## Mus musculus Prxl2b – Prostamide/prostaglandin F synthase

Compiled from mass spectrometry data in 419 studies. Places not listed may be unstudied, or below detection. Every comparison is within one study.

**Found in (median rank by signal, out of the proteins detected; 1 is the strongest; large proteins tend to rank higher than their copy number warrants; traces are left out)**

- cortical thymic epithelial cells  rank 110 of 2900 (1 study)
- splenic red pulp macrophages  rank 530 of 6400 (1 study)
- rectus femoris muscle  rank 350 of 2700 (1 study)
- gonadal white adipocytes  rank 680 of 7600 (1 study)
- thymus  rank 750 of 7900 (2 studies, 550 to 960)
- left ventricle  rank 590 of 4800 (5 studies, 320 to 1100)
- epididymal white adipose tissue  rank 720 of 4800 (5 studies, 500 to 1600)
- midbrain  rank 750 of 5100 (1 study)
- subcutaneous adipose tissue  rank 860 of 6200 (2 studies, 570 to 1100)
- skeletal muscle  rank 670 of 3600 (13 studies, middle half 550 to 770)
- brainstem  rank 830 of 5000 (2 studies, 73 to 1600)
- ileum  rank 930 of 6100 (1 study)
- quadriceps muscle  rank 660 of 3100 (3 studies, 290 to 1200)
- nucleus accumbens  rank 890 of 5400 (1 study)
- right ventricle  rank 900 of 4800 (4 studies, 430 to 1300)
- triceps brachii muscle  rank 590 of 2000 (1 study)
- gastrocnemius muscle  rank 730 of 3100 (6 studies, 360 to 930)
- visceral adipose tissue  rank 1100 of 6300 (2 studies, 760 to 1400)
- heart  rank 850 of 3700 (31 studies, middle half 610 to 980)
- olfactory bulb  rank 870 of 3600 (3 studies, 660 to 2000)
- paw skin  rank 1200 of 6900 (2 studies, 980 to 1400)
- heart left ventricle  rank 790 of 2900 (7 studies, 660 to 2900)
- subcutaneous white adipose tissue  rank 1200 of 6100 (3 studies, 420 to 1400)
- tibialis anterior muscle  rank 700 of 2000 (3 studies, 390 to 880)
- heart infarct border zone  rank 870 of 2900 (1 study)
- cardiomyocytes  rank 690 of 1800 (3 studies, 650 to 1100)
- soleus muscle  rank 1100 of 4800 (5 studies, 830 to 1600)
- small intestine epithelium  rank 1100 of 4200 (2 studies, 850 to 1300)
- primary neurons  rank 1600 of 9200 (1 study)
- intestine  rank 1300 of 6000 (4 studies, 1100 to 2000)
- frontal cortex  rank 1100 of 4200 (3 studies, 870 to 2800)
- muscle  rank 1000 of 3500 (3 studies, 520 to 2400)
- gonadal adipose tissue  rank 1400 of 6400 (1 study)
- hippocampal neurons  rank 1500 of 7300 (2 studies, 1100 to 1900)
- cortex  rank 1300 of 5400 (2 studies, 980 to 1700)
- right atrium  rank 1400 of 5500 (2 studies, 520 to 2200)
- blastocyst  rank 1200 of 4400 (3 studies, 550 to 3400)
- skeletal muscle fibers  rank 800 of 1800 (1 study)
- peripheral nerve  rank 1000 of 2900 (1 study)
- hypothalamus  rank 1200 of 3900 (9 studies, middle half 770 to 1400)
- jejunum  rank 1400 of 5400 (3 studies, 1100 to 1400)
- corpus callosum  rank 1400 of 5100 (2 studies, 1200 to 1500)
- left atrium  rank 1400 of 5300 (2 studies, 400 to 2400)
- adipose tissue  rank 1600 of 6500 (1 study)
- peritoneal macrophages  rank 1600 of 6800 (1 study)
- spleen  rank 1800 of 7800 (8 studies, middle half 1300 to 2200)
- preosteoclasts  rank 1600 of 5600 (1 study)
- hippocampus  rank 1400 of 4300 (40 studies, middle half 1200 to 1700)
- brain  rank 1600 of 5400 (39 studies, middle half 1200 to 2100)
- pancreatic islets  rank 1900 of 7200 (4 studies, 1400 to 3000)
- bone marrow  rank 1800 of 6200 (3 studies, 1700 to 1800)
- spinal cord  rank 1300 of 3300 (5 studies, 1200 to 1900)
- cerebellum  rank 1500 of 4500 (10 studies, middle half 1200 to 1500)
- cerebral cortex  rank 1600 of 5000 (13 studies, middle half 1400 to 1900)
- skin  rank 1200 of 2700 (3 studies, 940 to 1700)
- pancreatic ductal adenocarcinoma xenograft (Homo sapiens with Mus musculus)  rank 1300 of 2800 (1 study)
- bone marrow inflammatory monocytes  rank 2000 of 6700 (1 study)
- glomerulus  rank 2100 of 7400 (2 studies, 2000 to 2200)
- dorsal root ganglion  rank 2200 of 7900 (3 studies, 1300 to 3200)
- sciatic nerve  rank 1900 of 5500 (6 studies, 1100 to 2200)
- ventral tegmental area  rank 1400 of 3200 (1 study)
- back skin  rank 1500 of 3600 (1 study)
- cultured microglia  rank 2200 of 7000 (1 study)
- intestinal organoids  rank 1900 of 5300 (2 studies, 1400 to 2400)
- medial prefrontal cortex  rank 1300 of 2400 (1 study)
- muscle-tendon junction  rank 1500 of 3400 (1 study)
- mini-oocytes  rank 2000 of 6000 (1 study)
- striatum  rank 2000 of 5700 (7 studies, 840 to 2500)
- dentate gyrus  rank 1600 of 3800 (2 studies, 1300 to 1900)
- saliva  rank 1400 of 2700 (1 study)
- cultured hippocampal neurons  rank 1800 of 4400 (1 study)
- Purkinje cells  rank 1400 of 2600 (1 study)
- cortical neurons  rank 1900 of 4900 (7 studies, 1500 to 5700)
- tendon  rank 1700 of 3600 (1 study)
- small intestine  rank 2200 of 6000 (2 studies, 1600 to 2800)
- dorsal root ganglion macrophages  rank 1200 of 1900 (1 study)
- microglia  rank 2300 of 6300 (7 studies, 1700 to 2700)
- calvarial osteoblasts  rank 2000 of 4800 (1 study)
- distal colon  rank 2200 of 6000 (1 study)
- bone marrow-derived macrophages  rank 2300 of 6200 (8 studies, middle half 1500 to 3000)
- proximal colon  rank 2300 of 5900 (1 study)
- brown adipose tissue  rank 2200 of 5300 (6 studies, 1400 to 2600)
- nucleus pulposus  rank 2000 of 4300 (1 study)
- retina  rank 2100 of 4800 (7 studies, 1600 to 2500)
- prefrontal cortex  rank 2300 of 5600 (4 studies, 1500 to 2500)
- thalamus  rank 2900 of 8800 (1 study)
- motor cortex  rank 1400 of 2100 (1 study)
- brain endothelial cells  rank 2600 of 7200 (1 study)
- neuroblastoma tumor  rank 2800 of 8200 (2 studies, 2700 to 2900)
- kidney  rank 2500 of 6000 (13 studies, middle half 2300 to 3000)
- spinal cord macrophages  rank 3000 of 8400 (1 study)
- forepaw  rank 1900 of 3500 (1 study)
- lens fiber cells  rank 1600 of 2300 (1 study)
- mixed forebrain culture  rank 1900 of 3300 (1 study)
- stomach  rank 2900 of 7700 (3 studies, 2100 to 3000)
- cardiac outflow tract  rank 2700 of 6200 (1 study)
- oocytes  rank 2400 of 4700 (2 studies, 2200 to 2600)
- liver  rank 2500 of 5400 (57 studies, middle half 2000 to 3300)
- kidney tubules  rank 2700 of 6100 (2 studies, 2400 to 3000)
- hippocampal CA pyramidal cell layer  rank 2200 of 3800 (1 study)
- submandibular gland  rank 2200 of 3900 (1 study)
- thoracic aorta  rank 3200 of 7900 (1 study)
- circle of Willis  rank 2300 of 4000 (1 study)
- neocortex  rank 2600 of 5100 (1 study)
- pancreatic epithelial cells  rank 2700 of 5400 (1 study)
- pelvis  rank 2900 of 6100 (1 study)
- posterior presomitic mesoderm  rank 3200 of 7400 (1 study)
- intestinal epithelial cells  rank 3200 of 7300 (1 study)
- somites  rank 3200 of 7500 (1 study)
- femur  rank 3000 of 6200 (1 study)
- J774A.1 cells  rank 2900 of 5900 (1 study)
- forebrain  rank 3300 of 7600 (1 study)
- anterior presomitic mesoderm  rank 3300 of 7500 (1 study)
- forearm bone  rank 3100 of 6400 (1 study)
- full-grown oocytes  rank 2500 of 4200 (1 study)
- sperm  rank 2600 of 4600 (2 studies, 2600 to 2700)
- cortical astrocytes  rank 3200 of 6500 (1 study)
- dentate gyrus granule cell layer  rank 2400 of 3700 (1 study)
- sublingual gland  rank 2500 of 3900 (1 study)
- lung fibroblasts  rank 3400 of 7100 (1 study)
- cecum  rank 2600 of 4200 (1 study)
- diaphragm  rank 3200 of 6100 (1 study)
- AML cells  rank 3100 of 5600 (1 study)
- hepatocytes  rank 3400 of 6600 (3 studies, 2100 to 3500)
- peritoneal exudate cells  rank 2900 of 4700 (1 study)
- calvaria  rank 2900 of 4600 (1 study)
- embryonic cerebral cortex  rank 3200 of 5300 (1 study)
- cortico-hippocampal neurons  rank 2700 of 4000 (1 study)
- embryonic stem cells  rank 3400 of 6100 (7 studies, 1400 to 4700)
- macrophages  rank 3200 of 5500 (2 studies, 3100 to 3400)
- lung  rank 3600 of 6800 (8 studies, middle half 3200 to 4300)
- neural retina  rank 3500 of 6200 (2 studies, 2800 to 4200)
- CD8+ T cells  rank 3800 of 7400 (2 studies, 2600 to 5000)
- ovary  rank 3700 of 6900 (2 studies, 2600 to 4800)
- large intestine  rank 3900 of 7300 (1 study)
- primary hepatocytes  rank 3300 of 4900 (2 studies, 3000 to 3500)
- embryo head  rank 4000 of 7400 (1 study)
- astrocytes  rank 3800 of 6200 (1 study)
- kidney glomerulus  rank 4500 of 8800 (1 study)
- activated splenocytes  rank 3500 of 5000 (1 study)
- N9 microglia  rank 4200 of 6300 (1 study)
- pluripotent stem cells  rank 4400 of 7000 (1 study)
- glomeruli  rank 5200 of 9700 (1 study)
- B cells  rank 4600 of 7500 (1 study)
- colon epithelial cells  rank 4400 of 6800 (1 study)
- CD4+ T cells  rank 4400 of 6700 (2 studies, 3800 to 5000)
- spermatogonia  rank 4600 of 7300 (1 study)
- colon epithelium (Mus musculus with Citrobacter rodentium)  rank 4300 of 6300 (1 study)
- colon  rank 5100 of 8800 (3 studies, 400 to 6200)
- NSC-34 cells  rank 4300 of 6300 (1 study)
- testis  rank 5200 of 8900 (2 studies, 4100 to 6300)
- MIN6 cells  rank 5300 of 8300 (1 study)

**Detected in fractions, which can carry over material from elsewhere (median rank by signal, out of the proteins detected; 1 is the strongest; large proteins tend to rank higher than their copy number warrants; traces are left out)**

- skeletal muscle, mitochondria  rank 250 of 1000 (1 study)
- skeletal muscle, soluble fraction  rank 470 of 3100 (1 study)
- gastrocnemius muscle, soluble fraction  rank 600 of 4300 (1 study)
- heart, mitochondria  rank 380 of 1500 (4 studies, 220 to 440)
- cortical neuron neurites, neurites  rank 720 of 4500 (1 study)
- heart, decellularized extracellular matrix  rank 640 of 2600 (1 study)
- gonadal white adipocytes, culture medium  rank 1200 of 6900 (1 study)
- heart left ventricle, soluble fraction  rank 920 of 3800 (1 study)
- cortical neuron soma, soma  rank 1200 of 5800 (1 study)
- heart, membranes  rank 1000 of 3800 (2 studies, 730 to 1300)
- hippocampus, cytosol  rank 1500 of 7800 (1 study)
- hippocampus, synaptosomes  rank 1500 of 6600 (2 studies, 1200 to 1800)
- cerebral cortex, synaptosomes  rank 1800 of 8100 (1 study)
- cerebral cortex, cytosol  rank 1800 of 8200 (1 study)

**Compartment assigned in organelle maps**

- cytoplasm  liver

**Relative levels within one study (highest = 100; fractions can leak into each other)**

- left ventricle 100, right ventricle 81, right atrium 19, left atrium 13
- microglia 100, cultured microglia 96, BV-2 cells 2
- brain 100, liver 53, kidney 38
- skeletal muscle 100, subcutaneous white adipose tissue 63, gonadal adipose tissue 52, brain 52, down to lung 9
- dorsal spinal cord 100, paw skin 78, sciatic nerve 50, dorsal root ganglion 27

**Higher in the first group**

- obese vs lean mice, ultracentrifugation-isolated AdEVs, in adipocyte-derived extracellular vesicles from epididymal white adipose tissue of male C57BL/6J mice, isolated by ultracentrifugation: quantified only in obese UC (n=4)
- rapamycin vs no rapamycin, both with anti-IgM + anti-CD40 + IL-4, in primary B cells from mouse lymph nodes, activated in culture: 2.4-fold (n=3)
- activated vs naive, in primary B cells from mouse lymph nodes: 1.9-fold (n=3)
- blastocyst vs full-grown oocyte, in blastocysts from C57BL/6J female x PWK/PhJ male mice, cultured in vitro from 8-cell embryos vs full-grown oocytes of C57BL/6J female mice: 8.5-fold (n=2)
- mTOR inhibitor (5 days) vs normal E4.5, in single pre-implantation mouse embryos: 2.2-fold (n=4)
- Compound 27 Elovl1 inhibitor (5 days) vs vehicle, in cytoplasmic fraction of bone marrow cells from INR leukemic mice co-cultured with bone marrow endothelial cells: 1.5-fold (n=3)
- 4 weeks vs 1 week of age, in brain of C57BL/6J mice: 1.6-fold (n=9)
- high-fat diet vs normal chow diet, in interscapular brown adipose tissue of mice: 2.2-fold (n=4)
- CD3/CD28 activation for 48 h vs non-stimulated, empty vector, in primary CD4+ T cells from mice transduced with an empty vector: 1.6-fold (n=4)
- Bud23 knockout (Mck-Cre) vs Cre-negative littermate control, in hearts of 26-day-old Bud23 fl/fl mice: 1.7-fold (n=3)
- Polrmt knockout vs control, in Percoll-purified mitochondria from hearts of mice: 1.5-fold (n=9)
- high-fat diet-induced obesity vs chow-fed control, in inguinal white adipose tissue of adult male C57BL/6J mice: 2.1-fold (n=5)
- differentiated enterocyte-like state (Wnt inhibition with IWP-2) vs crypt-like state (Wnt stimulation with CHIR99021), in mini-gut organoids grown from mouse Lgr5+ intestinal stem cells in Matrigel: 5.6-fold (n=3)
- differentiated (Wnt inhibition, IWP-2) vs crypt-like (Wnt stimulation, CHIR99021), in mini-gut organoids grown in Matrigel from mouse Lgr5+ intestinal stem cells: 5.5-fold (n=3)
- Foxn1 overexpression vs GFP control, both in normoxia, in cultured mouse keratinocytes co-cultured with dermal fibroblasts: 3.1-fold
- Foxn1 overexpression vs GFP control, both in hypoxia, in cultured mouse keratinocytes co-cultured with dermal fibroblasts: 2.4-fold
- 4 weeks vs 1 week of age, in kidney of C57BL/6J mice: 1.5-fold (n=10)
- postnatal day 30 vs postnatal day 1, wild type, in whole lenses of postnatal day 30 C57BL/6J mice vs whole lenses of postnatal day 1 C57BL/6J mice: 1.8-fold (n=3)
- IMT vs vehicle, both on a chow diet, in ultrapure mitochondria isolated from liver of adult male C57BL/6N mice on a chow diet: 1.7-fold (n=3)
- IMT vs vehicle, both on a high-fat diet, in ultrapure mitochondria isolated from liver of adult male C57BL/6N mice on a high-fat diet: 2-fold (n=3)
- 4 weeks vs 1 week of age, in liver of C57BL/6J mice: 2.5-fold (n=10)
- hepatocyte Tsc1 knockout with RagA GTP vs wild type, in livers of adult female mice after 24 h fasting: 1.4-fold (n=4)
- 4F mini-oocytes (day 21) vs in vivo fully grown oocytes, in oocyte-like cells (mini-oocytes) induced in culture from mouse embryonic stem cells vs fully grown oocytes collected from ovaries of mice: 2.2-fold (n=3)
- 8F mini-oocytes (day 21) vs in vivo fully grown oocytes, in oocyte-like cells (mini-oocytes) induced in culture from mouse embryonic stem cells vs fully grown oocytes collected from ovaries of mice: 2-fold (n=3)
- postnatal day 21 vs day 15, in oocytes isolated from mouse ovaries: 1.7-fold (n=6)
- 4 weeks vs 1 week of age, in spleen of C57BL/6J mice: 1.7-fold (n=10)
- high-fat diet in low responders vs control diet, in visceral white adipose tissue of adult male C57BL/6 mice: 1.8-fold (n=6)

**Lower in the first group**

- voluntary wheel running vs sedentary, female mice at ZT4, in biceps femoris muscle of young mice: 1.6-fold (n=3)
- FOXO inhibitor vs none, both under mTOR inhibitor for 5 days, in single pre-implantation mouse embryos: 1.7-fold (n=4)
- CPT1 inhibitor vs none, both under mTOR inhibitor for 5 days, in single pre-implantation mouse embryos: 2.7-fold (n=4)
- FOXK1 overexpression vs empty vector, both activated with CD3/CD28 for 48 h, in primary CD4+ T cells from mice transduced with a Foxk1 vector vs primary CD4+ T cells from mice transduced with an empty vector: 1.7-fold (n=4)
- wild-type C. rodentium-attached cells (6 dpi) vs uninfected, in EpCAM+ colonic epithelial cells sorted from distal colon of C57BL/6 mice: 2-fold (n=3)
- CRM12 C. rodentium-attached cells (6 dpi) vs uninfected, in EpCAM+ colonic epithelial cells sorted from distal colon of C57BL/6 mice: 1.6-fold (n=3)
- 8 weeks high-fat diet vs 8 weeks regular chow, in epididymal visceral white adipose tissue of mice: 3.1-fold (n=5)
- 4 weeks high-fat diet then 4 weeks chow vs 8 weeks regular chow, in epididymal visceral white adipose tissue of mice: 13-fold (n=5)
- medium from Atg7 knockout adipocytes vs medium from wild type adipocytes, both on high-fat diet, in medium conditioned for 24 h by gonadal white adipose tissue adipocytes from high-fat-diet-fed mice: 2.4-fold (n=4)
- heterozygous Chchd10 mutant knock-in vs wild type, in heart tissue of mice: 1.4-fold (n=4)
- wild-type Citrobacter rodentium infection vs uninfected, in intestinal epithelial cells isolated from the colon of mice: 1.6-fold (n=2)
- liver-specific Uox knockout vs control, in kidney of mice with hepatocyte-specific Uox deletion and control mice: 1.5-fold (n=6)
- SEKI melanoma xenograft cachexia vs tumour-free controls, males, in liver of BALB/c nude mice: 1.4-fold (n=2)
- APP NL-G-F knock-in vs wild type, 12 months old, in CD11b-positive microglia isolated from cerebrum of mice: 2-fold (n=3)
- postnatal day 15 vs day 10, in oocytes isolated from mouse ovaries: 3.2-fold (n=6)
- Pkp2 conditional knockout vs control, in right ventricle of mice: 1.5-fold (n=5)
- skin incision vs sham, in skin of mice: 1.8-fold (n=3)

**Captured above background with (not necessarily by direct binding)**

- Advillin-Cre TurboID vs Cre-negative control, both given biotin water, in streptavidin pull-downs from L3-L5 dorsal root ganglia of adult mice fed biotin water: quantified only in TurboID neurons (n=8)
- APEX2 labeling vs APEX2-negative control, in streptavidin pull-downs from striatum of adult mice with APEX2 expressed in dopaminergic neurons: quantified only in Str APEX2 (n=4)

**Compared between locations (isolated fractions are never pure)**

- brain capillary fraction vs whole brain lysate, in Mus musculus: 2.9-fold lower (n=4)
- isolated brain endothelial cells vs full brain tissue, in Mus musculus: 5.5-fold lower (n=4)
- cTECs vs mTECs, in Mus musculus: 1.7-fold higher (n=3)
- dorsal spinal cord vs dorsal root ganglia, in Mus musculus: 3.6-fold higher (n=6)
- villi vs crypts, both pair-fed, in Mus musculus: 3.3-fold higher (n=7)
- kidney vs brain, in Mus musculus: 2.7-fold lower (n=2)
- kidney vs liver, ZT4, in Mus musculus nuclear extract: 1.8-fold higher (n=3)
- left atrium vs left ventricle, in heart tissue of mice: 7.7-fold lower (n=3)
- Lgr5-high cells vs Lgr5-low cells, in Mus musculus: 2.3-fold lower (n=12)
- liver vs brain, in Mus musculus: 1.9-fold lower (n=2)
- lung vs liver, ZT7, in Mus musculus nuclear extract: 1.6-fold lower (n=3)
- lung vs liver, ZT10, in Mus musculus nuclear extract: 2.6-fold lower (n=3)
- nucleus vs whole cell input, in mouse neural stem cells: 2.8-fold lower (n=4)
- outer nuclear layer vs photoreceptor segments, in control mice, in Mus musculus: 2.4-fold lower (n=6)
- right atrium vs right ventricle, in heart tissue of mice: 4.4-fold lower (n=3)